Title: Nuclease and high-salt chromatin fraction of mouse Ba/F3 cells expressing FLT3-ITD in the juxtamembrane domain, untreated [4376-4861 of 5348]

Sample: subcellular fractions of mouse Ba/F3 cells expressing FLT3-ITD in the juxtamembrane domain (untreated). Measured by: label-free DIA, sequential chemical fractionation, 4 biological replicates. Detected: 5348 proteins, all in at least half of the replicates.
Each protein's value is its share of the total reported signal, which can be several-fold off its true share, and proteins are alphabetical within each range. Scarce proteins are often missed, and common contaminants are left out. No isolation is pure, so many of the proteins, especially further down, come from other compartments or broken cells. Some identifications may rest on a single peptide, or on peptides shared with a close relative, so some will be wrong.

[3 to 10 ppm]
1110059E24Rik; 1810022K09Rik; 2310050C09Rik; 5730455P16Rik; Aamp; Protein AAR2 homolog (Aar2); Protein ABHD13 (Abhd13); Protein ABHD18 (Abhd18); Beta-adducin (Add2); Adss; AF4/FMR2 family member 2 (Aff2); Arf-GAP domain and FG repeat-containing protein 1 (Agfg1); Protein argonaute-1 (Ago1); Dol-P-Man:Man(7)GlcNAc(2)-PP-Dol alpha-1,6-mannosyltransferase (Alg12); Nucleic acid dioxygenase ALKBH1 (Alkbh1); Anaphase-promoting complex subunit 10 (Anapc10); Anoctamin-6 (Ano6); AP-1 complex subunit gamma-like 2 (Ap1g2); AP-1 complex subunit sigma-3 (Ap1s3); AP-5 complex subunit beta-1 (Ap5b1); DCC-interacting protein 13-beta (Appl2); Arfaptin-1 (Arfip1); Rho GTPase-activating protein 45 (Arhgap45); Rho GTPase-activating protein 5 (Arhgap5); E3 ubiquitin-protein ligase ARIH1 (Arih1); ADP-ribosylation factor-like protein 6-interacting protein 1 (Arl6ip1); Protein ARV1 (Arv1); Ankyrin repeat and SOCS box protein 6 (Asb6).
Histone-lysine N-methyltransferase ASH1L (Ash1l); Ubiquitin-like-conjugating enzyme ATG3 (Atg3); Autophagy-related protein 9A (Atg9a); Calcium-transporting ATPase type 2C member 1 (Atp2c1); ATP synthase peripheral stalk subunit F6, mitochondrial (Atp5pf); V-type proton ATPase subunit H (Atp6v1h); Atp8b4; Atpif1; Ataxin-10 (Atxn10); Ataxin-7-like protein 1 (Atxn7l1); UDP-GalNAc:beta-1,3-N-acetylgalactosaminyltransferase 2 (B3galnt2); Bcl-2-like protein 1 (Bcl2l1); Golgin-45 (Blzf1); BRCA1-associated protein (Brap); Transcription factor IIIB 90 kDa subunit (Brf1); Protein BRICK1 (Brk1); Bone marrow stromal antigen 2 (Bst2); Mitotic checkpoint serine/threonine-protein kinase BUB1 (Bub1); C2 domain-containing protein 2 (C2cd2); C2 domain-containing protein 5 (C2cd5); Voltage-dependent L-type calcium channel subunit beta-2 (Cacnb2); Caspase recruitment domain-containing protein 9 (Card9); Probable cysteine--tRNA ligase, mitochondrial (Cars2); Protein CASC3 (Casc3); N-acetylneuraminate (7)9-O-acetyltransferase (Casd1); Coiled-coil domain-containing protein 126 (Ccdc126); Coiled-coil domain-containing protein 97 (Ccdc97); G1/S-specific cyclin-E2 (Ccne2).
Cell cycle progression protein 1 (Ccpg1); Vacuolar fusion protein CCZ1 homolog (Ccz1); Cyclin-dependent kinase 4 (Cdk4); Protein CDV3 (Cdv3); Centromere protein K (Cenpk); Cfap99; Charged multivesicular body protein 1a (Chmp1a); C-type lectin domain family 2 member D (Clec2d); Dual specificity protein kinase CLK4 (Clk4); Methylosome subunit pICln (Clns1a); CCR4-NOT transcription complex subunit 6 (Cnot6); CCR4-NOT transcription complex subunit 6-like (Cnot6l); Centrobin (Cntrob); COMM domain-containing protein 10 (Commd10); COMM domain-containing protein 2 (Commd2); COMM domain-containing protein 5 (Commd5); Ubiquinone biosynthesis protein COQ9, mitochondrial (Coq9); Cytochrome c oxidase subunit 6A1, mitochondrial (Cox6a1); Cyclic AMP-responsive element-binding protein 5 (Creb5); Histone lysine acetyltransferase CREBBP (Crebbp); Cardiolipin synthase (CMP-forming) (Crls1); Cartilage-associated protein (Crtap); Chondroitin sulfate N-acetylgalactosaminyltransferase 1 (Csgalnact1); Csl; Casein kinase I isoform epsilon (Csnk1e); Casein kinase I isoform gamma-3 (Csnk1g3); Uncharacterized protein C6orf47 homolog (D17h6s53e); Deoxyribose-phosphate aldolase (Dera).
Protein DGCR6 (Dgcr6); Diablo IAP-binding mitochondrial protein (Diablo); DnaJ homolog subfamily B member 4 (Dnajb4); UDP-N-acetylglucosamine--dolichyl-phosphate N-acetylglucosaminephosphotransferase (Dpagt1); Protein DPCD (Dpcd); Protein C-mannosyl-transferase DPY19L3 (Dpy19l3); Dihydropyrimidinase-related protein 4 (Dpysl4); Ribonuclease 3 (Drosha); Thymidylate kinase (Dtymk); Dual specificity protein phosphatase 12 (Dusp12); Dual specificity tyrosine-phosphorylation-regulated kinase 1A (Dyrk1a); Nondiscriminating glutamyl-tRNA synthetase EARS2, mitochondrial (Ears2); Ethylmalonyl-CoA decarboxylase (Echdc1); Early endosome antigen 1 (Eea1); Epidermal growth factor-like protein 7 (Egfl7); Egl nine homolog 1 (Egln1); Eukaryotic translation initiation factor 1b (Eif1b); Structure-specific endonuclease subunit EME1 (Eme1); Ectonucleoside triphosphate diphosphohydrolase 7 (Entpd7); Epsin-1 (Epn1); Erich1; Exocyst complex component 3 (Exoc3); Fanconi anemia core complex-associated protein 100 (Faap100); Protein FAM107B (Fam107b); Constitutive coactivator of peroxisome proliferator-activated receptor gamma (Fam120b); Protein FAM204A (Fam204a); F-box/LRR-repeat protein 20 (Fbxl20); F-box only protein 22 (Fbxo22).
F-box only protein 5 (Fbxo5); F-box only protein 6 (Fbxo6); Squalene synthase (Fdft1); Fgfr1op; Fibroleukin (Fgl2); Polyphosphoinositide phosphatase (Fig4); FK506-binding protein 15 (Fkbp15); Fibronectin type III domain-containing protein 3B (Fndc3b); Forkhead box protein M1 (Foxm1); Forkhead box protein O3 (Foxo3); Alpha-ketoglutarate-dependent dioxygenase FTO (Fto); Gamma-aminobutyric acid receptor-associated protein-like 1 (Gabarapl1); GA-binding protein subunit beta-1 (Gabpb1); Galactokinase (Galk1); Flap endonuclease GEN homolog 1 (Gen1); Geranylgeranyl pyrophosphate synthase (Ggps1); GH3 domain-containing protein (Ghdc); Glycerol kinase 5 (Gk5); Glioma pathogenesis-related protein 1 (Glipr1); Germ cell-less protein-like 1 (Gmcl1); Guanine nucleotide-binding protein G(I)/G(S)/G(O) subunit gamma-2 (Gng2); Glucosamine 6-phosphate N-acetyltransferase (Gnpnat1); N-acetylglucosamine-1-phosphotransferase subunit gamma (Gnptg); Golgin subfamily A member 7 (Golga7); Glutathione peroxidase 1 (Gpx1); General transcription factor 3C polypeptide 6 (Gtf3c6); H2-DMb2; Histone acetyltransferase type B catalytic subunit (Hat1).
E3 ubiquitin-protein ligase HECTD1 (Hectd1); Huntingtin-interacting protein 1-related protein (Hip1r); Hist2h2be; Hippocalcin-like protein 1 (Hpcal1); Heparan-sulfate 6-O-sulfotransferase 1 (Hs6st1); Isopentenyl-diphosphate Delta-isomerase 1 (Idi1); Mitochondrial inner membrane protease subunit 2 (Immp2l); Ras GTPase-activating-like protein IQGAP2 (Iqgap2); Interferon regulatory factor 3 (Irf3); Interferon-stimulated gene 20 kDa protein (Isg20); Integrin alpha-V (Itgav); Integrin beta-5 (Itgb5); Inter-alpha-trypsin inhibitor heavy chain H5 (Itih5); Histone acetyltransferase KAT2B (Kat2b); Potassium voltage-gated channel subfamily KQT member 5 (Kcnq5); KH homology domain-containing protein 4 (Khdc4); Kinesin-like protein KIF15 (Kif15); Kelch domain-containing protein 4 (Klhdc4); Kelch-like protein 18 (Klhl18); Kinase suppressor of Ras 1 (Ksr1); Ragulator complex protein LAMTOR3 (Lamtor3); Glutathione S-transferase LANCL1 (Lancl1); Larp1b; Leukocyte receptor cluster member 1 homolog (Leng1); Galectin-9 (Lgals9); DISP complex protein LRCH3 (Lrch3); Low-density lipoprotein receptor-related protein 10 (Lrp10); Leucine-rich repeat-containing protein 41 (Lrrc41).
Mitotic spindle assembly checkpoint protein MAD2B (Mad2l2); Microtubule-associated protein 1A (Map1a); Melanocortin receptor 5 (Mc5r); Multiple coagulation factor deficiency protein 2 homolog (Mcfd2); Mesoderm induction early response protein 3 (Mier3); E3 ubiquitin-protein ligase makorin-1 (Mkrn1); Meiotic nuclear division protein 1 homolog (Mnd1); Vacuolar fusion protein MON1 homolog B (Mon1b); Large ribosomal subunit protein bL35m (Mrpl35); Large ribosomal subunit protein mL51 (Mrpl51); Magnesium transporter MRS2 homolog, mitochondrial (Mrs2); Mitochondrial peptide methionine sulfoxide reductase (Msra); Transcription termination factor 4, mitochondrial (Mterf4); Phosphatidylinositol-3,5-bisphosphate 3-phosphatase MTMR6 (Mtmr6); Myotrophin (Mtpn); Myosin light chain kinase, smooth muscle (Mylk); Myomesin-1 (Myom1); Nat8f4; Neurobeachin-like protein 2 (Nbeal2); Cytoplasmic protein NCK2 (Nck2); Arginine-hydroxylase NDUFAF5, mitochondrial (Ndufaf5); NADH dehydrogenase (ubiquinone) complex I, assembly factor 6 (Ndufaf6); Endonuclease 8-like 3 (Neil3); Serine/threonine-protein kinase Nek3 (Nek3); Neuroepithelial cell-transforming gene 1 protein (Net1); Magnesium transporter NIPA1 (Nipa1); Nischarin (Nisch); NACHT, LRR and PYD domains-containing protein 5 (Nlrp5).
Nucleolar protein 4-like (Nol4l); Puromycin-sensitive aminopeptidase (Npepps); Oxysterols receptor LXR-beta (Nr1h2); Transforming growth factor beta activator LRRC33 (Nrros); Nxpe3; 2'-5'-oligoadenylate synthase 3 (Oas3); Outer dense fiber protein 2 (Odf2); Oxidized low-density lipoprotein receptor 1 (Olr1); ORM1-like protein 2 (Ormdl2); Oxysterol-binding protein-related protein 1 (Osbpl1a); Ubiquitin thioesterase otulin (Otulin); P2X purinoceptor 4 (P2rx4); Protein kinase C and casein kinase substrate in neurons protein 2 (Pacsin2); Poly(rC)-binding protein 4 (Pcbp4); Pcdhb3; PDZ domain-containing protein 11 (Pdzd11); Peroxisomal membrane protein 11C (Pex11g); Peroxisome biogenesis factor 2 (Pex2); Peroxisome assembly protein 26 (Pex26); Pfkfb3; N-acetylmuramoyl-L-alanine amidase (Pglyrp2); Glycerol-3-phosphate phosphatase (Pgp); Piezo-type mechanosensitive ion channel component 1 (Piezo1); Phosphatidylinositol N-acetylglucosaminyltransferase subunit H (Pigh); Phosphatidylinositol N-acetylglucosaminyltransferase subunit Q (Pigq); GPI alpha-1,4-mannosyltransferase I, stabilizing subunit (Pigx); Phosphatidylinositol 3-kinase catalytic subunit type 3 (Pik3c3); Phosphoinositide 3-kinase regulatory subunit 4 (Pik3r4).
Phosphatidylinositol 5-phosphate 4-kinase type-2 gamma (Pip4k2c); Type 1 phosphatidylinositol 4,5-bisphosphate 4-phosphatase (Pip4p1); Homeobox protein PKNOX1 (Pknox1); Plakophilin-4 (Pkp4); Pleckstrin homology domain-containing family F member 1 (Plekhf1); Phosphomannomutase 2 (Pmm2); DNA-directed RNA polymerase III subunit RPC5 (Polr3e); DNA-directed RNA polymerase III subunit RPC7 (Polr3g); Protein O-mannosyl-transferase 1 (Pomt1); Serum paraoxonase/arylesterase 2 (Pon2); POU domain, class 2, transcription factor 1 (Pou2f1); Ppfia1; Protein phosphatase methylesterase 1 (Ppme1); Serine/threonine-protein phosphatase 2A 56 kDa regulatory subunit alpha isoform (Ppp2r5a); Serine/threonine-protein phosphatase 2A 56 kDa regulatory subunit epsilon isoform (Ppp2r5e); Serine/threonine-protein phosphatase 6 regulatory subunit 3 (Ppp6r3); cAMP-dependent protein kinase catalytic subunit alpha (Prkaca); Protein kinase C delta type (Prkcd); Prps1l1; PX domain-containing protein kinase-like protein (Pxk); Sulfhydryl oxidase 1 (Qsox1); Ras-related protein Rab-12 (Rab12); Ras-related protein Rab-27B (Rab27b); Ras-related protein Rab-32 (Rab32); Rab3 GTPase-activating protein non-catalytic subunit (Rab3gap2); Ras-related protein Rab-4A (Rab4a); Ras-related protein Rab-9B (Rab9b); Ras-related protein Rap-2c (Rap2c).
RNA-binding protein 41 (Rbm41); Man(5)GlcNAc(2)-PP-dolichol translocation protein RFT1 (Rft1); Regulator of G-protein signaling 19 (Rgs19); Regulator of MON1-CCZ1 complex (Rmc1); E3 ubiquitin-protein ligase RNF168 (Rnf168); Rho-associated protein kinase 2 (Rock2); Protein XRP2 (Rp2); Ras-related protein R-Ras (Rras); RNA 3'-terminal phosphate cyclase (RtcA); SAC3 domain-containing protein 1 (Sac3d1); SAYSvFN domain-containing protein 1 (Saysd1); Secretory carrier-associated membrane protein 3 (Scamp3); Scavenger receptor class B member 1 (Scarb1); Succinate dehydrogenase assembly factor 2, mitochondrial (Sdhaf2); SEC23-interacting protein (Sec23ip); L-selectin (Sell); Scm-like with four MBT domains protein 1 (Sfmbt1); Skiv2l; Src-like-adapter 2 (Sla2); Solute carrier family 12 member 9 (Slc12a9); Mitochondrial ornithine transporter 1 (Slc25a15); ADP/ATP translocase 4 (Slc25a31); Mitochondrial coenzyme A transporter SLC25A42 (Slc25a42); Proton-coupled zinc antiporter SLC30A2 (Slc30a2); UDP-N-acetylglucosamine transporter (Slc35a3); Sodium/hydrogen exchanger 1 (Slc9a1); Sodium/hydrogen exchanger 8 (Slc9a8); Structure-specific endonuclease subunit SLX1 (Slx1b).
SNARE-associated protein Snapin (Snapin); Vacuolar-sorting protein SNF8 (Snf8); Sorting nexin-19 (Snx19); Sorting nexin-25 (Snx25); Sorbin and SH3 domain-containing protein 1 (Sorbs1); Sphingosine kinase 2 (Sphk2); Sphingosine-1-phosphate transporter SPNS2 (Spns2); Speckle-type POZ protein (Spop); Signal peptide peptidase-like 2B (Sppl2b); Sterol regulatory element-binding protein 1 (Srebf1); SRSF protein kinase 2 (Srpk2); Sssca1; AMSH-like protease (Stambpl1); Signal transducer and activator of transcription 5A (Stat5a); Serine/threonine-protein kinase 35 (Stk35); Syntaxin-binding protein 1 (Stxbp1); Serine/threonine-protein kinase TAO1 (Taok1); Tatdn2; Transcription factor E2-alpha (Tcf3); Tcirg1; G/T mismatch-specific thymine DNA glycosylase (Tdg); Transcription factor EB (Tfeb); Trimethylguanosine synthase (Tgs1); Tha1; Peroxynitrite isomerase THAP4 (Thap4); Tight junction protein 2 (Tjp2); Serine/threonine-protein kinase tousled-like 1 (Tlk1); Serine/threonine-protein kinase tousled-like 2 (Tlk2).
TM2 domain-containing protein 2 (Tm2d2); TM2 domain-containing protein 3 (Tm2d3); Transmembrane 7 superfamily member 3 (Tm7sf3); Transmembrane channel-like protein 5 (Tmc5); Transmembrane emp24 domain-containing protein 1 (Tmed1); Transmembrane protein 138 (Tmem138); Transmembrane protein 19 (Tmem19); Transmembrane protein 35B (Tmem35b); Transmembrane protein 59 (Tmem59); Transmembrane protein 70, mitochondrial (Tmem70); Tmppe; TOM1-like protein 1 (Tom1l1); Translocating chain-associated membrane protein 2 (Tram2); Trafficking protein particle complex subunit 9 (Trappc9); Three-prime repair exonuclease 1 (Trex1); Tripartite motif-containing protein 14 (Trim14); E3 ubiquitin-protein ligase TRIM32 (Trim32); tRNA (uracil-5-)-methyltransferase homolog B (Trmt2b); Tumor susceptibility gene 101 protein (Tsg101); Translin-associated protein X (Tsnax); Tetratricopeptide repeat protein 17 (Ttc17); Tetratricopeptide repeat protein 33 (Ttc33); Tetratricopeptide repeat protein 9C (Ttc9c); Tubulin polyglutamylase TTLL11 (Ttll11); Tubulin beta-6 chain (Tubb6); Golgi apparatus membrane protein TVP23 homolog B (Tvp23b); Alpha-taxilin (Txlna); Thioredoxin domain-containing protein 11 (Txndc11).
Ubiquitin-associated and SH3 domain-containing protein B (Ubash3b); Ubiquitin-conjugating enzyme E2 G1 (Ube2g1); Ubiquitin-like protein 4A (Ubl4a); UBX domain-containing protein 8 (Ubxn8); Protein unc-13 homolog D (Unc13d); Ubiquinol-cytochrome-c reductase complex assembly factor 3 (Uqcc3); Unconventional prefoldin RPB5 interactor (Uri1); Ubiquitin carboxyl-terminal hydrolase 1 (Usp1); Ubiquitin carboxyl-terminal hydrolase 24 (Usp24); Ubiquitin carboxyl-terminal hydrolase 34 (Usp34); Vezatin (Vezt); Vacuolar ATPase assembly integral membrane protein Vma21 (Vma21); Intermembrane lipid transfer protein VPS13B (Vps13b); Vps13d; WD repeat-containing protein 37 (Wdr37); Serine/threonine-protein kinase WNK1 (Wnk1); X-box-binding protein 1 (Xbp1); Exportin-4 (Xpo4); Protein YIPF3 (Yipf3); Zinc finger BED domain-containing protein 4 (Zbed4); Zbtb34; Zinc finger and BTB domain-containing protein 9 (Zbtb9); rRNA N(6)-adenosine-methyltransferase ZCCHC4 (Zcchc4); Zinc finger CCHC domain-containing protein 7 (Zcchc7); Zinc finger E-box-binding homeobox 2 (Zeb2); Zinc finger protein ZFAT (Zfat); Zfp169; C2H2-type domain-containing protein (Zfp280b).
Zinc finger protein 60 (Zfp60); Zfp715; Zfp871; Zinc finger CCCH-type with G patch domain-containing protein (Zgpat); Zmym1; Zinc finger protein OZF (Znf146); Box C/D snoRNA protein 1 (Znhit6).

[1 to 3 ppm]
Protein ABHD14A (Abhd14a); Activator of 90 kDa heat shock protein ATPase homolog 2 (Ahsa2); Ferroptosis suppressor protein 1 (Aifm2); ALS2 C-terminal-like protein (Als2cl); ADP-ribosylation factor-related protein 1 (Arfrp1); Rho guanine nucleotide exchange factor 40 (Arhgef40); AT-rich interactive domain-containing protein 5A (Arid5a); V-type proton ATPase subunit C 1 (Atp6v1c1); von Willebrand factor A domain-containing protein 5A (AW551984); Tyrosine-protein kinase receptor UFO (Axl); BolA-like protein 2 (Bola2); Mitotic checkpoint serine/threonine-protein kinase BUB1 beta (Bub1b); Cyclin-dependent kinase 19 (Cdk19); Charged multivesicular body protein 3 (Chmp3); Anamorsin (Ciapin1); Calcium and integrin-binding protein 1 (Cib1).
H(+)/Cl(-) exchange transporter 5 (Clcn5); Inactive carboxypeptidase-like protein X2 (Cpxm2); Rootletin (Crocc); DNA cross-link repair 1A protein (Dclre1a); DENN domain-containing protein 4C (Dennd4c); DNA fragmentation factor subunit beta (Dffb); DnaJ homolog subfamily C member 14 (Dnajc14); Docking protein 1 (Dok1); Probable C-mannosyltransferase DPY19L4 (Dpy19l4); Dystonin (Dst); Cytoplasmic dynein 1 light intermediate chain 2 (Dync1li2); ER degradation-enhancing alpha-mannosidase-like protein 2 (Edem2); Bis(5'-adenosyl)-triphosphatase enpp4 (Enpp4); Epithelial-stromal interaction protein 1 (Epsti1); Protein EVI2A (Evi2a); Protein FAM185A (Fam185a).
Fam8a1; Forkhead box protein N3 (Foxn3); Fizzy-related protein homolog (Fzr1); Gamma-aminobutyric acid receptor-associated protein (Gabarap); Protein GAPT (Gapt); Growth factor receptor-bound protein 7 (Grb7); Glyoxylate reductase/hydroxypyruvate reductase (Grhpr); Glutamate receptor 3 (Gria3); Transcription factor IIIA (Gtf3a); Non-histone chromosomal protein HMG-14 (Hmgn1); Intercellular adhesion molecule 1 (Icam1); Intraflagellar transport protein 20 homolog (Ift20); Immunoglobulin superfamily member 8 (Igsf8); Integrin beta-4 (Itgb4); BTB/POZ domain-containing protein KCTD20 (Kctd20); Kelch domain-containing protein 10 (Klhdc10).
Kelch-like protein 22 (Klhl22); LIM domain-containing protein 1 (Limd1); tRNA N(3)-cytidine methyltransferase METTL8, mitochondrial (Mettl8); Methylmalonic aciduria type A homolog, mitochondrial (Mmaa); Cytochrome c oxidase subunit 3 (mt-Co3); NFATC2-interacting protein (Nfatc2ip); GATOR1 complex protein NPRL3 (Nprl3); Peroxisomal coenzyme A diphosphatase NUDT7 (Nudt7); Oxysterol-binding protein-related protein 5 (Osbpl5); Polyadenylate-binding protein-interacting protein 1 (Paip1); Partner and localizer of BRCA2 (Palb2); PAN2-PAN3 deadenylation complex catalytic subunit Pan2 (Pan2); Serine/threonine-protein kinase PDIK1L (Pdik1l); p53 and DNA damage-regulated protein 1 (Pdrg1); Phosphatidylinositol 4-phosphate 5-kinase type-1 alpha (Pip5k1a); Phosphatidylinositol transfer protein beta isoform (Pitpnb).
Phospholipase D2 (Pld2); Pleckstrin homology domain-containing family A member 2 (Plekha2); DNA-directed RNA polymerase III subunit RPC10 (Polr3k); Protein O-mannosyl-transferase 2 (Pomt2); Liprin-beta-1 (Ppfibp1); Protein phosphatase 1 regulatory subunit 35 (Ppp1r35); Protein phosphatase 1 regulatory subunit 7 (Ppp1r7); Protein PRRC2B (Prrc2b); Retinol dehydrogenase 10 (Rdh10); Oligoribonuclease, mitochondrial (Rexo2); DNA-binding protein RFX7 (Rfx7); Rho-related GTP-binding protein RhoF (Rhof); Rnf219; E3 ubiquitin-protein ligase Rnf220 (Rnf220); E3 ubiquitin-protein ligase RNF4 (Rnf4); Radical S-adenosyl methionine domain-containing protein 1, mitochondrial (Rsad1).
RUN and FYVE domain-containing protein 1 (Rufy1); Protein CBFA2T1 (Runx1t1); Protein transport protein Sec31A (Sec31a); Sentrin-specific protease 2 (Senp2); Serine hydroxymethyltransferase, cytosolic (Shmt1); Homeobox protein SIX1 (Six1); S-phase kinase-associated protein 2 (Skp2); Mitochondrial S-adenosylmethionine carrier protein (Slc25a26); Adenosine 3'-phospho 5'-phosphosulfate transporter 2 (Slc35b3); Zinc transporter ZIP10 (Slc39a10); Sorting nexin-17 (Snx17); Sortilin (Sort1); Srp54c; Single-stranded DNA-binding protein 3 (Ssbp3); Serine/threonine-protein kinase 25 (Stk25); CST complex subunit STN1 (Stn1).
Synaptotagmin-like protein 1 (Sytl1); Transcriptional adapter 2-alpha (Tada2a); TBC1 domain family member 15 (Tbc1d15); Transcription elongation factor A protein 2 (Tcea2); Thymidine kinase, cytosolic (Tk1); Transmembrane protein 176B (Tmem176b); Transmembrane protein 177 (Tmem177); Protein O-mannosyl-transferase TMTC4 (Tmtc4); Transmembrane and ubiquitin-like domain-containing protein 1 (Tmub1); Torsin-1B (Tor1b); Tripeptidyl-peptidase 1 (Tpp1); Trafficking protein particle complex subunit 5 (Trappc5); Terminal uridylyltransferase 7 (Tut7); Prefoldin subunit 3 (Vbp1); GATOR2 complex protein WDR59 (Wdr59); Protein YIF1A (Yif1a).
Zbtb12; Zfp202; Zscan25.